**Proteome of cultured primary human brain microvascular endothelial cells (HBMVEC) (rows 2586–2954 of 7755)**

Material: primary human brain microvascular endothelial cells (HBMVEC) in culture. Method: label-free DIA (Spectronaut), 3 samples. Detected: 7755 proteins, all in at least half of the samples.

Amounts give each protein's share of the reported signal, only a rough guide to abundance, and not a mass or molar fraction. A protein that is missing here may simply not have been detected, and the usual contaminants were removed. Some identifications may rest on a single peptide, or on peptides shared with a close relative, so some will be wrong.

rank	gene	name	abundance (ppm)
2586	SLC1A5	Neutral amino acid transporter B(0)	51
2587	DCTN4	Dynactin subunit 4	51
2588	NUP43	Nucleoporin Nup43	51
2589	GOLPH3	Golgi phosphoprotein 3	51
2590	NAA10	N-alpha-acetyltransferase 10	51
2591	PDS5A	Sister chromatid cohesion protein PDS5 homolog A	51
2592	SMU1	WD40 repeat-containing protein SMU1	51
2593	NOS3	Nitric oxide synthase 3	51
2594	TRIM21	E3 ubiquitin-protein ligase TRIM21	51
2595	SEC63	Translocation protein SEC63 homolog	51
2596	SRC	Proto-oncogene tyrosine-protein kinase Src	51
2597	SRGAP2	SLIT-ROBO Rho GTPase-activating protein 2	51
2598	SMARCA4	SWI/SNF-related matrix-associated actin-dependent regulator of chromatin subfamily A member 4	51
2599	ABCC1	Multidrug resistance-associated protein 1	50
2600	NFU1	NFU1 iron-sulfur cluster scaffold homolog, mitochondrial	50
2601	PRKRA	Interferon-inducible double-stranded RNA-dependent protein kinase activator A	50
2602	MCCC2	Methylcrotonoyl-CoA carboxylase beta chain, mitochondrial	50
2603	HTATIP2	Protein HTATIP2	50
2604	DPY19L1	Protein C-mannosyl-transferase DPY19L1	50
2605	FAM171A2	Protein FAM171A2	50
2606	CTDP1	RNA polymerase II subunit A C-terminal domain phosphatase	50
2607	PYM1	Partner of Y14 and mago	50
2608	DLGAP4	Disks large-associated protein 4	50
2609	OSBPL3	Oxysterol-binding protein-related protein 3	50
2610	CANT1	Soluble calcium-activated nucleotidase 1	50
2611	MSMO1	Methylsterol monooxygenase 1	50
2612	PPP2R5E	Serine/threonine-protein phosphatase 2A 56 kDa regulatory subunit epsilon isoform	50
2613	MRPL22	Large ribosomal subunit protein uL22m	50
2614	CMAS	N-acylneuraminate cytidylyltransferase	50
2615	RBM34	RNA-binding protein 34	50
2616	UBE2A	Ubiquitin-conjugating enzyme E2 A	50
2617	NCOA5	Nuclear receptor coactivator 5	50
2618	HIKESHI	Protein Hikeshi	50
2619	PGM3	Phosphoacetylglucosamine mutase	50
2620	STXBP3	Syntaxin-binding protein 3	50
2621	GPRC5A	Retinoic acid-induced protein 3	50
2622	OPTN	Optineurin	50
2623	SRGN	Serglycin	50
2624	PCYOX1	Prenylcysteine oxidase 1	50
2625	KTI12	Protein KTI12 homolog	50
2626	XIRP2	Xin actin-binding repeat-containing protein 2	50
2627	TIMM50	Mitochondrial import inner membrane translocase subunit TIM50	50
2628	FRMD6	FERM domain-containing protein 6	50
2629	PTPRA	Receptor-type tyrosine-protein phosphatase alpha	50
2630	HS1BP3	HCLS1-binding protein 3	50
2631	HCCS	Holocytochrome c-type synthase	50
2632	MSTO1	Protein misato homolog 1	50
2633	GPKOW	G-patch domain and KOW motifs-containing protein	50
2634	DNASE1L1	Deoxyribonuclease-1-like 1	50
2635	IRGQ	Immunity-related GTPase family Q protein	50
2636	MRPL46	Large ribosomal subunit protein mL46	50
2637	NT5DC1	5'-nucleotidase domain-containing protein 1	50
2638	STX4	Syntaxin-4	49
2639	LRBA	Lipopolysaccharide-responsive and beige-like anchor protein	49
2640	CHTOP	Chromatin target of PRMT1 protein	49
2641	OPA1	Dynamin-like GTPase OPA1, mitochondrial	49
2642	MTMR12	Myotubularin-related protein 12	49
2643	CXorf38	Uncharacterized protein CXorf38	49
2644	MRPS31	Small ribosomal subunit protein mS31	49
2645	NUMB	Protein numb homolog	49
2646	CHID1	Chitinase domain-containing protein 1	49
2647	RTF1	RNA polymerase-associated protein RTF1 homolog	49
2648	P3H4	Endoplasmic reticulum protein SC65	49
2649	TMEM205	Transmembrane protein 205	49
2650	PNPO	Pyridoxine-5'-phosphate oxidase	49
2651	RNF20	E3 ubiquitin-protein ligase BRE1A	49
2652	CUL5	Cullin-5	49
2653	TRMT1	tRNA (guanine(26)-N(2))-dimethyltransferase	49
2654	UBA3	NEDD8-activating enzyme E1 catalytic subunit	49
2655	VPS52	Vacuolar protein sorting-associated protein 52 homolog	49
2656	NUP160	Nuclear pore complex protein Nup160	49
2657	PFN3	Profilin-3	49
2658	HLA-H	Putative HLA class I histocompatibility antigen, alpha chain H	49
2659	CHMP3	Charged multivesicular body protein 3	49
2660	LARP4B	La-related protein 4B	49
2661	LZTFL1	Leucine zipper transcription factor-like protein 1	49
2662	EPB41	Protein 4.1	49
2663	PCM1	Pericentriolar material 1 protein	49
2664	MLKL	Mixed lineage kinase domain-like protein	49
2665	RABGGTA	Geranylgeranyl transferase type-2 subunit alpha	49
2666	MAN2A1	Alpha-mannosidase 2	49
2667	GJA1	Gap junction alpha-1 protein	49
2668	SREK1	Splicing regulatory glutamine/lysine-rich protein 1	49
2669	ATP6AP2	Renin receptor	49
2670	SRPK1	SRSF protein kinase 1	49
2671	PTDSS2	Phosphatidylserine synthase 2	49
2672	UAP1	UDP-N-acetylhexosamine pyrophosphorylase	49
2673	CISD2	CDGSH iron-sulfur domain-containing protein 2	49
2674	PAK1	Serine/threonine-protein kinase PAK 1	49
2675	LAS1L	Ribosomal biogenesis protein LAS1L	48
2676	CTR9	RNA polymerase-associated protein CTR9 homolog	48
2677	OGFR	Opioid growth factor receptor	48
2678	SDF4	45 kDa calcium-binding protein	48
2679	CHD1	Chromodomain-helicase-DNA-binding protein 1	48
2680	OCIAD1	OCIA domain-containing protein 1	48
2681	MTPAP	Poly(A) RNA polymerase, mitochondrial	48
2682	EIF2D	Eukaryotic translation initiation factor 2D	48
2683	ANKRD17	Ankyrin repeat domain-containing protein 17	48
2684	MRPL39	Large ribosomal subunit protein mL39	48
2685	BACC1	BPTF-associated chromatin complex component 1	48
2686	HS6ST2	Heparan-sulfate 6-O-sulfotransferase 2	48
2687	NDRG3	Protein NDRG3	48
2688	PIP4K2A	Phosphatidylinositol 5-phosphate 4-kinase type-2 alpha	48
2689	VASP	Vasodilator-stimulated phosphoprotein	48
2690	CREB1	Cyclic AMP-responsive element-binding protein 1	48
2691	NUBP2	Cytosolic Fe-S cluster assembly factor NUBP2	48
2692	RIGI	Antiviral innate immune response receptor RIG-I	48
2693	CLTCL1	Clathrin heavy chain 2	48
2694	ABCB1	ATP-dependent translocase ABCB1	48
2695	HYCC1	Hyccin	48
2696	IKBKG	NF-kappa-B essential modulator	48
2697	ETHE1	Persulfide dioxygenase ETHE1, mitochondrial	48
2698	NID1	Nidogen-1	48
2699	EXOSC9	Exosome complex component RRP45	48
2700	RPAP1	RNA polymerase II-associated protein 1	48
2701	FAM91A1	Protein FAM91A1	48
2702	JUP	Junction plakoglobin	48
2703	RSL24D1	Probable ribosome biogenesis protein RLP24	48
2704	TM4SF18	Transmembrane 4 L6 family member 18	48
2705	NOMO3/NOMO2	BOS complex subunit NOMO3	48
2706	KYAT3	Kynurenine--oxoglutarate transaminase 3	48
2707	HOMER3	Homer protein homolog 3	48
2708	TNFRSF10C	Tumor necrosis factor receptor superfamily member 10C	48
2709	PPAN	Suppressor of SWI4 1 homolog	48
2710	CPD	Carboxypeptidase D	48
2711	RMDN3	Regulator of microtubule dynamics protein 3	48
2712	VPS45	Vacuolar protein sorting-associated protein 45	48
2713	ARL1	ADP-ribosylation factor-like protein 1	48
2714	AIDA	Axin interactor, dorsalization-associated protein	48
2715	TNFAIP8L3	Tumor necrosis factor alpha-induced protein 8-like protein 3	48
2716	USP9X	Ubiquitin carboxyl-terminal hydrolase 9X	48
2717	ATP13A1	Endoplasmic reticulum transmembrane helix translocase	48
2718	TMT1A	Thiol S-methyltransferase TMT1A	47
2719	HTRA2	Serine protease HTRA2, mitochondrial	47
2720	BST1	ADP-ribosyl cyclase/cyclic ADP-ribose hydrolase 2	47
2721	ATRX	Transcriptional regulator ATRX	47
2722	VAMP8	Vesicle-associated membrane protein 8	47
2723	AK6	Adenylate kinase isoenzyme 6	47
2724	TBL2	Transducin beta-like protein 2	47
2725	MAP2K3	Dual specificity mitogen-activated protein kinase kinase 3	47
2726	NDUFB5	NADH dehydrogenase [ubiquinone] 1 beta subcomplex subunit 5, mitochondrial	47
2727	RTCA	RNA 3'-terminal phosphate cyclase	47
2728	H6PD	GDH/6PGL endoplasmic bifunctional protein	47
2729	UACA	Uveal autoantigen with coiled-coil domains and ankyrin repeats	47
2730	AP3M1	AP-3 complex subunit mu-1	47
2731	POLR1B	DNA-directed RNA polymerase I subunit RPA2	47
2732	ACAA1	3-ketoacyl-CoA thiolase, peroxisomal	47
2733	TRIP12	E3 ubiquitin-protein ligase TRIP12	47
2734	RUFY1	RUN and FYVE domain-containing protein 1	47
2735	ATG5	Autophagy protein 5	47
2736	MSH6	DNA mismatch repair protein Msh6	47
2737	VPS13A	Intermembrane lipid transfer protein VPS13A	47
2738	STRN3	Striatin-3	47
2739	DNPEP	Aspartyl aminopeptidase	47
2740	SSU72	RNA polymerase II subunit A C-terminal domain phosphatase SSU72	47
2741	HABP4	Intracellular hyaluronan-binding protein 4	47
2742	PPIC	Peptidyl-prolyl cis-trans isomerase C	47
2743	TBK1	Serine/threonine-protein kinase TBK1	47
2744	VPS39	Vam6/Vps39-like protein	47
2745	SLURP2	Secreted Ly-6/uPAR domain-containing protein 2	47
2746	ARL2	ADP-ribosylation factor-like protein 2	47
2747	CLPX	ATP-dependent clpX-like chaperone, mitochondrial	47
2748	DCTN3	Dynactin subunit 3	47
2749	DNTTIP2	Deoxynucleotidyltransferase terminal-interacting protein 2	47
2750	NDUFB3	NADH dehydrogenase [ubiquinone] 1 beta subcomplex subunit 3	47
2751	THOC2	THO complex subunit 2	47
2752	OTUD6B	Deubiquitinase OTUD6B	47
2753	ASCC2	Activating signal cointegrator 1 complex subunit 2	47
2754	DHRS7	Dehydrogenase/reductase SDR family member 7	47
2755	DCK	Deoxycytidine kinase	46
2756	KDM3B	Lysine-specific demethylase 3B	46
2757	MAD2L1	Mitotic spindle assembly checkpoint protein MAD2A	46
2758	MAGT1	Dolichyl-diphosphooligosaccharide--protein glycosyltransferase subunit MAGT1	46
2759	PLPP3	Phospholipid phosphatase 3	46
2760	PHLDB1	Pleckstrin homology-like domain family B member 1	46
2761	ARR3	Arrestin-C	46
2762	HDHD5	Haloacid dehalogenase-like hydrolase domain-containing 5	46
2763	MRPL3	Large ribosomal subunit protein uL3m	46
2764	COL18A1	Collagen alpha-1(XVIII) chain	46
2765	ARL6IP4	ADP-ribosylation factor-like protein 6-interacting protein 4	46
2766	VKORC1L1	Vitamin K epoxide reductase complex subunit 1-like protein 1	46
2767	HDAC7	Histone deacetylase 7	46
2768	DIP2B	Disco-interacting protein 2 homolog B	46
2769	DDX20	Probable ATP-dependent RNA helicase DDX20	46
2770	NELFE	Negative elongation factor E	46
2771	WDR46	WD repeat-containing protein 46	46
2772	SLFN5	Schlafen family member 5	46
2773	CEP85	Centrosomal protein of 85 kDa	46
2774	DERL1	Derlin-1	46
2775	RANBP10	Ran-binding protein 10	46
2776	RIPOR1	Rho family-interacting cell polarization regulator 1	46
2777	OGA	Protein O-GlcNAcase	46
2778	HLA-E	HLA class I histocompatibility antigen, alpha chain E	46
2779	CDC123	Translation initiation factor eIF2 assembly protein	46
2780	PDE3A	cGMP-inhibited 3',5'-cyclic phosphodiesterase 3A	46
2781	MVK	Mevalonate kinase	46
2782	TXN2	Thioredoxin, mitochondrial	46
2783	LIN7C	Protein lin-7 homolog C	46
2784	TSG101	Tumor susceptibility gene 101 protein	46
2785	FRYL	Protein furry homolog-like	46
2786	DIMT1	Dimethyladenosine transferase	46
2787	PARVB	Beta-parvin	46
2788	NXT1	NTF2-related export protein 1	46
2789	CDK1	Cyclin-dependent kinase 1	46
2790	CCZ1B/CCZ1	Vacuolar fusion protein CCZ1 homolog B	46
2791	DYNLT1	Dynein light chain Tctex-type 1	46
2792	GNG11	Guanine nucleotide-binding protein G(I)/G(S)/G(O) subunit gamma-11	46
2793	ITSN2	Intersectin-2	46
2794	MKI67	Proliferation marker protein Ki-67	45
2795	CLEC16A	Protein CLEC16A	45
2796	TCAF2	TRPM8 channel-associated factor 2	45
2797	ARAP3	Arf-GAP with Rho-GAP domain, ANK repeat and PH domain-containing protein 3	45
2798	ECI1	Enoyl-CoA delta isomerase 1, mitochondrial	45
2799	CTTNBP2NL	CTTNBP2 N-terminal-like protein	45
2800	TPX2	Targeting protein for Xklp2	45
2801	AARS2	Alanine--tRNA ligase, mitochondrial	45
2802	AGPAT3	1-acyl-sn-glycerol-3-phosphate acyltransferase gamma	45
2803	CWC15	Spliceosome-associated protein CWC15 homolog	45
2804	MPI	Mannose-6-phosphate isomerase	45
2805	CHMP4A	Charged multivesicular body protein 4a	45
2806	GHDC	GH3 domain-containing protein	45
2807	SNX2	Sorting nexin-2	45
2808	MTARC2	Mitochondrial amidoxime reducing component 2	45
2809	USP4	Ubiquitin carboxyl-terminal hydrolase 4	45
2810	TMEM192	Transmembrane protein 192	45
2811	HEXA	Beta-hexosaminidase subunit alpha	45
2812	LRP10	Low-density lipoprotein receptor-related protein 10	45
2813	STXBP2	Syntaxin-binding protein 2	45
2814	APOBEC3C	DNA dC->dU-editing enzyme APOBEC-3C	45
2815	ANKLE2	Ankyrin repeat and LEM domain-containing protein 2	45
2816	MEA1	Male-enhanced antigen 1	45
2817	RANBP3	Ran-binding protein 3	45
2818	NUP85	Nuclear pore complex protein Nup85	45
2819	TMEM167A	Protein kish-A	45
2820	FBXO7	F-box only protein 7	45
2821	SRP54	Signal recognition particle subunit SRP54	45
2822	ZC3HC1	Zinc finger C3HC-type protein 1	45
2823	AKAP13	A-kinase anchor protein 13	45
2824	LAMTOR3	Ragulator complex protein LAMTOR3	45
2825	AP3B2	AP-3 complex subunit beta-2	45
2826	AGL	Glycogen debranching enzyme	45
2827	EIF2B5	Translation initiation factor eIF2B subunit epsilon	45
2828	RCL1	RNA 3'-terminal phosphate cyclase-like protein	45
2829	EXOC1	Exocyst complex component 1	45
2830	PCYT2	Ethanolamine-phosphate cytidylyltransferase	45
2831	ADA2	Adenosine deaminase 2	45
2832	RFT1	Man(5)GlcNAc(2)-PP-dolichol translocation protein RFT1	45
2833	NOL9	Polynucleotide 5'-hydroxyl-kinase NOL9	45
2834	MTCL2	Microtubule cross-linking factor 2	45
2835	MYADM	Myeloid-associated differentiation marker	45
2836	LAMA5	Laminin subunit alpha-5	45
2837	COX7A2L	Cytochrome c oxidase subunit 7A2-like, mitochondrial	45
2838	CDK12	Cyclin-dependent kinase 12	45
2839	MVB12A	Multivesicular body subunit 12A	45
2840	PRKD2	Serine/threonine-protein kinase D2	45
2841	COL13A1	Collagen alpha-1(XIII) chain	44
2842	ARID1A	AT-rich interactive domain-containing protein 1A	44
2843	LUC7L	Putative RNA-binding protein Luc7-like 1	44
2844	PIGU	GPI-anchor transamidase component PIGU	44
2845	SLC12A4	Solute carrier family 12 member 4	44
2846	RABL3	Rab-like protein 3	44
2847	PRPF31	U4/U6 small nuclear ribonucleoprotein Prp31	44
2848	POLR1D	DNA-directed RNA polymerases I and III subunit RPAC2	44
2849	CUL2	Cullin-2	44
2850	ARMC6	Armadillo repeat-containing protein 6	44
2851	SEC14L1	SEC14-like protein 1	44
2852	RNF149	E3 ubiquitin-protein ligase RNF149	44
2853	CARM1	Histone-arginine methyltransferase CARM1	44
2854	ABCD3	ATP-binding cassette sub-family D member 3	44
2855	IRF2BP1	Interferon regulatory factor 2-binding protein 1	44
2856	C11orf98	Uncharacterized protein C11orf98	44
2857	CYSTM1	Cysteine-rich and transmembrane domain-containing protein 1	44
2858	IK	Protein Red	44
2859	VPS37A	Vacuolar protein sorting-associated protein 37A	44
2860	STAT5B	Signal transducer and activator of transcription 5B	44
2861	SEH1L	Nucleoporin SEH1	44
2862	SETD3	Actin-histidine N-methyltransferase	44
2863	MRPL54	Large ribosomal subunit protein mL54	44
2864	ATG7	Ubiquitin-like modifier-activating enzyme ATG7	44
2865	MGAT2	Alpha-1,6-mannosyl-glycoprotein 2-beta-N-acetylglucosaminyltransferase	44
2866	CTSC	Dipeptidyl peptidase 1	44
2867	ROMO1	Reactive oxygen species modulator 1	44
2868	TCIRG1	V-type proton ATPase 116 kDa subunit a 3	44
2869	MFAP1	Microfibrillar-associated protein 1	44
2870	MTHFD2	Bifunctional methylenetetrahydrofolate dehydrogenase/cyclohydrolase, mitochondrial	44
2871	HAGH	Hydroxyacylglutathione hydrolase, mitochondrial	44
2872	CDC16	Cell division cycle protein 16 homolog	44
2873	XRCC1	DNA repair protein XRCC1	44
2874	CDC73	Parafibromin	44
2875	PPP1R13L	RelA-associated inhibitor	44
2876	SLC35A4	SLC35A4 upstream open reading frame protein	44
2877	INPPL1	Phosphatidylinositol 3,4,5-trisphosphate 5-phosphatase 2	44
2878	FILIP1L	Filamin A-interacting protein 1-like	44
2879	HSPA13	Heat shock 70 kDa protein 13	44
2880	PSMG1	Proteasome assembly chaperone 1	44
2881	RAB22A	Ras-related protein Rab-22A	44
2882	FLYWCH2	FLYWCH family member 2	44
2883	USP15	Ubiquitin carboxyl-terminal hydrolase 15	44
2884	NOL4L	Nucleolar protein 4-like	44
2885	SUPT6H	Transcription elongation factor SPT6	43
2886	PRKACA	cAMP-dependent protein kinase catalytic subunit alpha	43
2887	WWTR1	WW domain-containing transcription regulator protein 1	43
2888	GOLIM4	Golgi integral membrane protein 4	43
2889	PAXBP1	PAX3- and PAX7-binding protein 1	43
2890	DNASE2	Deoxyribonuclease-2-alpha	43
2891	ZMPSTE24	CAAX prenyl protease 1 homolog	43
2892	STK38	Serine/threonine-protein kinase 38	43
2893	EIF4E2	Eukaryotic translation initiation factor 4E type 2	43
2894	PUM1	Pumilio homolog 1	43
2895	GATD3	Glutamine amidotransferase-like class 1 domain-containing protein 3, mitochondrial	43
2896	EXOSC4	Exosome complex component RRP41	43
2897	DNAJA4	DnaJ homolog subfamily A member 4	43
2898	SAAL1	Protein SAAL1	43
2899	EI24	Etoposide-induced protein 2.4 homolog	43
2900	TMEM87A	Transmembrane protein 87A	43
2901	GRWD1	Glutamate-rich WD repeat-containing protein 1	43
2902	UBE2C	Ubiquitin-conjugating enzyme E2 C	43
2903	CTSL	Procathepsin L	43
2904	MEAK7	MTOR-associated protein MEAK7	43
2905	LRIG1	Leucine-rich repeats and immunoglobulin-like domains protein 1	43
2906	BRI3BP	BRI3-binding protein	43
2907	WDR75	WD repeat-containing protein 75	43
2908	PANK4	4'-phosphopantetheine phosphatase	43
2909	EML3	Echinoderm microtubule-associated protein-like 3	43
2910	CDC40	Pre-mRNA-processing factor 17	43
2911	STRIP1	Striatin-interacting protein 1	43
2912	UHRF1	E3 ubiquitin-protein ligase UHRF1	43
2913	STAU2	Double-stranded RNA-binding protein Staufen homolog 2	43
2914	MPG	DNA-3-methyladenine glycosylase	43
2915	CTBP1	C-terminal-binding protein 1	43
2916	PLEKHO2	Pleckstrin homology domain-containing family O member 2	43
2917	POLR2E	DNA-directed RNA polymerases I, II, and III subunit RPABC1	43
2918	NAGA	Alpha-N-acetylgalactosaminidase	43
2919	SERINC1	Serine incorporator 1	43
2920	RABEP2	Rab GTPase-binding effector protein 2	43
2921	AHCYL1	S-adenosylhomocysteine hydrolase-like protein 1	43
2922	LEMD3	Inner nuclear membrane protein Man1	43
2923	FAH	Fumarylacetoacetase	43
2924	TTN	Titin	43
2925	WDR12	Ribosome biogenesis protein WDR12	43
2926	VPS33A	Vacuolar protein sorting-associated protein 33A	43
2927	DPF2	Zinc finger protein ubi-d4	43
2928	ZC3H7B	Zinc finger CCCH domain-containing protein 7B	43
2929	LCLAT1	Lysocardiolipin acyltransferase 1	43
2930	SYNJ2BP	Synaptojanin-2-binding protein	43
2931	CC2D1B	Coiled-coil and C2 domain-containing protein 1B	43
2932	RELL1	RELT-like protein 1	43
2933	ZNF140	Zinc finger protein 140	43
2934	PRRC2B	Protein PRRC2B	43
2935	FAM118B	Protein FAM118B	43
2936	UBE2L6	Ubiquitin/ISG15-conjugating enzyme E2 L6	43
2937	POLR2L	DNA-directed RNA polymerases I, II, and III subunit RPABC5	43
2938	SYMPK	Symplekin	43
2939	WASHC5	WASH complex subunit 5	43
2940	GLMN	Glomulin	43
2941	PPP1R12C	Protein phosphatase 1 regulatory subunit 12C	43
2942	POLR3C	DNA-directed RNA polymerase III subunit RPC3	43
2943	TRAPPC5	Trafficking protein particle complex subunit 5	43
2944	RABGGTB	Geranylgeranyl transferase type-2 subunit beta	43
2945	PPP2R5D	Serine/threonine-protein phosphatase 2A 56 kDa regulatory subunit delta isoform	42
2946	ITPRID2	Protein ITPRID2	42
2947	TUT7	Terminal uridylyltransferase 7	42
2948	CDC27	Cell division cycle protein 27 homolog	42
2949	MRPS2	Small ribosomal subunit protein uS2m	42
2950	PPP4R3B	Serine/threonine-protein phosphatase 4 regulatory subunit 3B	42
2951	ARHGAP5	Rho GTPase-activating protein 5	42
2952	CNOT9	CCR4-NOT transcription complex subunit 9	42
2953	GSK3A	Glycogen synthase kinase-3 alpha	42
2954	DOCK10	Dedicator of cytokinesis protein 10	42